**Gallus gallus IST1, IST1 homolog [A0A8V0XXX2]**

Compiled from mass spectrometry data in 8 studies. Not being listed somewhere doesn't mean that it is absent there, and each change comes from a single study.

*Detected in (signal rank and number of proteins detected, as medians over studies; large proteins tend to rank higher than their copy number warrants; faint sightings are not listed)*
* midbrain: rank 1600 of 5800 (1 study)
* DT40 cells: rank 1500 of 5100 (2 studies, 1400 to 1700)
* liver: rank 1600 of 5300 (1 study)
* brain: rank 1700 of 6300 (1 study)
* chondrogenic micromass culture: rank 1700 of 5900 (1 study)
* embryonic fibroblasts: rank 1200 of 2300 (1 study)
* bursa of Fabricius (Gallus gallus with Reticuloendotheliosis virus): rank 2100 of 5600 (1 study)